# IGLC6 (Immunoglobulin lambda constant 6) in Homo sapiens

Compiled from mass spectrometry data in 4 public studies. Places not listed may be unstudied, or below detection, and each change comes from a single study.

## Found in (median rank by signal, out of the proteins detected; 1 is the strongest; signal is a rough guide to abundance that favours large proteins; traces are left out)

• bile duct; rank 120 of 880 (1 study)
• breast; rank 780 of 1200 (1 study)
• urinary bladder; rank 920 of 1600 (1 study)

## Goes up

• 6 months after non-surgical periodontal treatment vs before treatment [saliva of adults with stage III grade C periodontitis]: 1.6x (n=10)